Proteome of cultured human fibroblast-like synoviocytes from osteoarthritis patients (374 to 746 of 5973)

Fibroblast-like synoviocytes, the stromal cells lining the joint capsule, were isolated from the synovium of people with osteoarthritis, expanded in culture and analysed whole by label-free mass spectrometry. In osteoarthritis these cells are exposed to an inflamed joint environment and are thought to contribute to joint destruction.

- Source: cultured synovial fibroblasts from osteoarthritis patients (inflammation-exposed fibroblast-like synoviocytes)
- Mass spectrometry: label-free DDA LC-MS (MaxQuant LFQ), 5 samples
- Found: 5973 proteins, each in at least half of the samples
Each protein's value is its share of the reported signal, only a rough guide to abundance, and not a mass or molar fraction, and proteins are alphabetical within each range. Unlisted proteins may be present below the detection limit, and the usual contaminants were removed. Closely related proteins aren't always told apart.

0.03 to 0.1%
- ACADVL
- ACTR1A
- ACTR2
- AK2
- AKR1C3
- AKR7A2
- ALDH18A1
- ALDH3A2
- AP2M1
- APEX1
- ARCN1
- ARF1/ARF3
- ARPC4
- ARSA
- ASAH1
- ASPH
- ATP2A2
- ATP2B4
- ATP5PO
- ATP6V1A
- ATP6V1B2
- BANF1
- BZW1
- C1QBP
- CARS1
- CLIC4
- CLTA
- CLTB
- CMPK1
- CNP
- COL14A1
- COL1A2
- COMT
- COPB2
- CORO1C
- COTL1
- COX4I1
- COX5B
- CRIP2
- CS
- CYB5R1
- CYP1B1
- DARS1
- DBI
- DDAH1
- DDX39B
- DDX3X
- DHX9
- DLST
- DPP7
- EEF1B2
- EIF2S3/EIF2S3B
- EIF3B
- EIF5A/EIF5AL1
- ENAH
- EPDR1
- ERP29
- ERP44
- ESYT2
- FAM114A1
- FH
- FN1
- GBA1
- GDI1
- GGT5
- GLB1
- GLG1
- GLO1
- GLRX
- GNAI2
- GNB1
- GNB4
- GNS
- GRHPR
- H6PD
- HDGF
- HEBP1
- HINT1
- HLA-A
- HNRNPA0
- HNRNPA1
- HNRNPA3
- HNRNPC
- HNRNPH1
- HNRNPR
- HSD17B10
- HSD17B12
- HSPE1
- HUWE1
- IARS1
- IARS2
- ILK
- ITGB5
- KANK2
- LARS1
- LMNB1
- LMNB2
- LPP
- LTA4H
- MACF1
- MACROH2A1
- MATR3
- MDH1
- MOB4
- MTHFD1
- MYL6B
- MYLK
- MYO1B
- NAMPT
- NARS1
- NDRG1
- NNT
- NPC2
- NSF
- NUMA1
- OGDH
- P3H1
- P4HA2
- PALM2AKAP2
- PDGFRB
- PDIA5
- PDLIM2
- PDLIM5
- PDLIM7
- PEA15
- PEPD
- PFKL
- PGLS
- PGRMC1
- PGRMC2
- PLBD2
- PLPP3
- PLXNB2
- PPP1CA
- PPP1R12A
- PRKAR1A
- PSMA1
- PSMA5
- PSMA6
- PSMA7
- PSMB2
- PSMC1
- PSMC2
- PSMC4
- PSMC6
- PSMD1
- PSMD11
- PSMD5
- PSME1
- PTBP1
- RAB10
- RAB11B
- RAB1A
- RAB7A
- RAP1B/RAP1BL
- RARS1
- RNPEP
- RPL10
- RPL10A
- RPL11
- RPL13
- RPL13A
- RPL14
- RPL15
- RPL17
- RPL18
- RPL21
- RPL23A
- RPL26
- RPL27A
- RPL5
- RPL7
- RPL7A
- RPL8
- RPLP2
- RPS14
- RPS16
- RPS19
- RPS2
- RPS20
- RPS6
- RPS7
- RPS8
- RPS9
- RTCB
- S100A11
- S100A13
- SAMHD1
- SARS1
- SCARB2
- SCRN1
- SEC22B
- SERPINB1
- SERPINB6
- SH3BGRL
- SH3BGRL3
- SHMT2
- SLC25A24
- SLC25A3
- SNX9
- SRI
- ST13/ST13P5/ST13P4
- STEAP4
- STOM
- SUN2
- SURF4
- SYNCRIP
- SYNM
- TARS1
- THY1
- TLN2
- TMED10
- TMEM43
- TNPO1
- TNS1
- TOM1
- TPM1
- TPT1
- TSPO
- TUBA1C
- TUBB6
- TXNRD1
- UBE2L3
- UBE2N/UBE2NL
- UFM1
- VAPA
- VARS1
- VDAC2
- VPS35
- WARS1
- XPO1
- YWHAB
- YWHAH
- ZYX

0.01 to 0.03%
- A0A1W2PNV4 Actin-related protein 2/3 complex subunit 1A
- ACO1
- ACOT9
- ACTA2/ACTG2
- AHCY
- ALDH2
- AP2A2
- AP3B1
- AP3D1
- APMAP
- ARPC5
- ATP1B3
- ATP5PB
- BCAP31
- BLVRB
- BSG
- CAPZA1
- CAT
- CBR3
- CD59
- CENPP
- CNDP2
- COPE
- CPNE1
- CPNE3
- CTNNB1
- CTNND1
- DBN1
- DBNL
- DDOST
- DDX6
- DECR1
- DIAPH1
- DLD
- DNM1L
- DNM2
- DPP4
- EIF2S1
- EIF3C/EIF3CL
- EIF3L
- EIF4H
- ERGIC1
- ERLIN2
- ETFB
- FKBP2
- FKBP3
- GLOD4
- GLS
- GOT2
- GSR
- GSTM2
- GSTM3
- GYG1
- HADH
- HEXA
- HMGB1/HMGB1P1
- HNRNPL
- HNRNPUL2
- IFITM3
- ILF2
- INF2
- IPO7
- KHDRBS1
- KHSRP
- LAMP1
- LMAN2
- MAN2B1
- MAPK3
- MARS1
- MOGS
- MPRIP
- MTDH
- MTPN
- NAGLU
- NANS
- NDUFA4L2
- NONO
- NUCB1
- NUCB2
- NUTF2
- OAT
- OXCT1
- PA2G4
- PAICS
- PCK2
- PICALM
- PITRM1
- PML
- PRDX3
- PRKAR2A
- PRPF8
- PSMB1
- PSMC3
- PSMC5
- PSMD13
- PSMD6
- PTPN11
- QARS1
- RAB14
- RAI14
- RELA
- ROCK2
- RPL19
- RPL31
- RPL36
- RPL9
- RPS28
- RPS5
- RRAS
- RTRAF
- RUVBL1
- SAR1A
- SCP2
- SEC13
- SEC24D
- SEC61B
- SERBP1
- SF3B1
- SFXN1
- SFXN3
- SGCD
- SH3GL1
- SNX1
- SSB
- STOML2
- STRAP
- SUCLG1
- TGFBI
- THBS1
- TMT1A
- TPP2
- TRIM25
- TRIM28
- TYMP
- UBR4
- USO1
- USP14
- YARS1
- YBX1